## At2g18630 – UPF0496 protein At2g18630, Arabidopsis thaliana [Q56XQ0]

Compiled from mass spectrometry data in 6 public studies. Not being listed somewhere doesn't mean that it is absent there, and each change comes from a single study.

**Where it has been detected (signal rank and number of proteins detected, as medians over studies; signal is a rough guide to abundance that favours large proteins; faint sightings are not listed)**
* whole plant; #2700 of 8300 (2 studies, 2500 to 2800)
* seedling; #2800 of 5400 (2 studies, 2600 to 2900)
* seed; #3800 of 7800 (1 study)

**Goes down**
* seeds of Arabidopsis thaliana accession Cvi-0 vs seeds of Arabidopsis thaliana accession Col-0 | Cvi-0 vs Col-0, imbibed seeds, polysomal fraction | 2.8-fold (n=3)
* Arabidopsis thaliana plants | nitrogen starvation vs control with nitrogen, in atg8 nine-gene mutant | 1.5-fold (n=4)